Sgo1-associated proteins in budding yeast carrying the sgo1-4R lysine mutant versus wild-type Sgo1

Shugoshin (Sgo1) is SUMOylated by the Siz1 and Siz2 ligases, and SUMOylation is thought to weaken its binding to the PP2A-Rts1 phosphatase. In the sgo1-4R allele, four lysines in and around the coiled-coil domain, the region that binds PP2A, are changed to arginine to prevent SUMO attachment. Tagged Sgo1-4R or wild-type Sgo1 was affinity-purified from Saccharomyces cerevisiae cells arrested in mitosis with benomyl, and co-purifying proteins were compared.

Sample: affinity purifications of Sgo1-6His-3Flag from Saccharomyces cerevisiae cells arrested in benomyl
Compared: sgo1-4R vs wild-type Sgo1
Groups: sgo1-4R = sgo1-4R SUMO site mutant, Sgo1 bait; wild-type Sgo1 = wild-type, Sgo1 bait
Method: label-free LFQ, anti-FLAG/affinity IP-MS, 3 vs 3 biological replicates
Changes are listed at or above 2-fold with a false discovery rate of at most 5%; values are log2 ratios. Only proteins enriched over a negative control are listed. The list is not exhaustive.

Of 470 proteins compared, none was higher and 11 lower in “sgo1-4R” than in “wild-type Sgo1”.

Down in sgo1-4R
symbol	protein name	log2 ratio	replicates agreeing
STU1	Protein STU1	-4.8	2/2
YCS4	Condensin complex subunit 1	-3.0	2/2
HHO1	Histone H1	-2.7	3/3
PPH22	Serine/threonine-protein phosphatase PP2A-2 catalytic subunit	-2.5	3/3
ISW1	ISWI chromatin-remodeling complex ATPase ISW1	-2.2	3/3
RTS1	Serine/threonine-protein phosphatase 2A 56 kDa regulatory subunit delta isoform	-2.1	3/3
HTA2/HTA1	Histone H2A.2	-1.9	3/3
SPT16	FACT complex subunit SPT16	-1.8	3/3
TPD3	Protein phosphatase PP2A regulatory subunit A	-1.8	3/3
HTB2	Histone H2B.2	-1.4	3/3
HHF1	Histone H4	-1.4	3/3

The PP2A subunits Rts1, Tpd3 and Pph22, the condensin subunit Ycs4, the microtubule-associated protein Stu1 and several histones co-purify less with the mutant bait. Because the lysine substitutions lie in the PP2A-binding coiled coil, reduced binding may reflect a structural effect of the mutations rather than loss of SUMOylation. The mutant bait itself was recovered at somewhat lower levels, and a co-immunoprecipitation in cycling cells at room temperature did not show reduced Rts1 binding.